PE 42:5

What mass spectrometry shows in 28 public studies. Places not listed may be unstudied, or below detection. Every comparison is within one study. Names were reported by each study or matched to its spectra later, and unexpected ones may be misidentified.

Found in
* liver (Mus musculus) | 5 studies
* cerebral cortex (Mus musculus) | 3 studies
* Huh-7 Lok cells (Homo sapiens) | 2 studies
* brain (Mus musculus) | 2 studies
* skeletal muscle (Mus musculus) | 2 studies
* sciatic nerve (Mus musculus) | 2 studies
* basal ganglia (Mus musculus) | 2 studies
* cerebellum (Mus musculus) | 2 studies
* hippocampus (Mus musculus) | 2 studies
* hypothalamus (Mus musculus) | 2 studies
* medulla (Mus musculus) | 2 studies
* midbrain (Mus musculus) | 2 studies
* olfactory bulb (Mus musculus) | 2 studies
* pons (Mus musculus) | 2 studies
* thalamus (Mus musculus) | 2 studies
* cultured cells (Trypanosoma brucei brucei) | 2 studies
* blood plasma (Homo sapiens) | 1 study
* Huh7 cells (Homo sapiens) | 1 study
* GSC 8-11 cells (Homo sapiens) | 1 study
* 22Rv1 cells (Homo sapiens) | 1 study
* hepatocytes (Homo sapiens) | 1 study
* frontal cortex (Homo sapiens) | 1 study
* eye (Mus musculus) | 1 study
* testis (Mus musculus) | 1 study
* dorsal root ganglion (Mus musculus) | 1 study
* blood plasma (Mus musculus) | 1 study
* retina (Mus musculus) | 1 study
* epididymal adipose tissue (Mus musculus) | 1 study
* kidney (Mus musculus) | 1 study
* entorhinal cortex (Mus musculus) | 1 study
* primary visual cortex (Mus musculus) | 1 study
* spinal cord (Mus musculus) | 1 study
* heart (Mus musculus) | 1 study
* lung (Mus musculus) | 1 study
* liver tumor (Mus musculus) | 1 study
* mPDAC1 cells (Mus musculus) | 1 study
* pancreatic cancer cells (Mus musculus) | 1 study
* colon (Rattus norvegicus) | 1 study
* intestinal neoplasm (Rattus norvegicus) | 1 study

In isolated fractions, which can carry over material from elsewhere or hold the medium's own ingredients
* corpus luteum, lipid droplets (Bos taurus) | 1 study
* frontal cortex, extracellular vesicles (Homo sapiens) | 1 study
* skeletal muscle, mitochondria (Mus musculus) | 1 study

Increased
* high-fat diet vs control diet, at 16 weeks, in blood plasma of male C57BL/6 mice: 3.5× (n=10)
* Fads2 knockout vs wild type, in brain of 8-10 week old male C57BL/6J mice: 3.8× (n=3)
* Fads2 knockout vs wild type, in eye of 8-10 week old male C57BL/6J mice: 2.8× (n=3)
* Fads2 knockout vs wild type, in liver of 8-10 week old male C57BL/6J mice: 1.8× (n=3)
* lipid-depleted vs lipid-replete serum, in RPMI, in KrasG12D; Trp53-null mouse pancreatic ductal adenocarcinoma cells (mPDAC1) cultured in RPMI-1640: 2.2× (n=3)
* lipid-depleted vs lipid-replete serum, in TIFM, in KrasG12D; Trp53-null mouse pancreatic ductal adenocarcinoma cells (mPDAC1) cultured in TIFM: 2.2× (n=3)

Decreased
* high fat diet vs control diet, in CHCHD10 S55L heterozygous mice, in heart of 75-day-old mice: 1.9× (n=8)
* fatty acid-enriched medium vs untreated, in cultured primary human hepatocytes: 2× (n=4)
* alpha-eleostearic acid (50 uM, 24 h) vs vehicle, in TIFM, in mouse pancreatic ductal adenocarcinoma mPDAC1 cells cultured in tumor interstitial fluid medium (TIFM): 1.6× (n=3)
* alpha-eleostearic acid (50 uM, 24 h) vs vehicle, in TIFM plus arginine, in mouse pancreatic ductal adenocarcinoma mPDAC1 cells cultured in TIFM supplemented with arginine (1.149 mM): 1.7× (n=3)
* aged (112 weeks) vs young (8 weeks), in femoral muscle of male C57BL/6J mice: 2× (n=5)
* Cre-positive (Myrf loss) vs Cre-negative, 12 weeks after tamoxifen, in spinal cord of Plp1-iCKO-Myrf mice: 2.7× (n=5)
* Cre-positive (Myrf loss) vs Cre-negative, 18 weeks after tamoxifen, in spinal cord of Plp1-iCKO-Myrf mice: 3.6× (n=8)
* Cre-positive (Myrf loss) vs Cre-negative, 24 weeks after tamoxifen, in spinal cord of Plp1-iCKO-Myrf mice: 1.9× (n=3)
* Fads2 knockout vs wild type, in testis of 8-10 week old male C57BL/6J mice: 14× (n=3)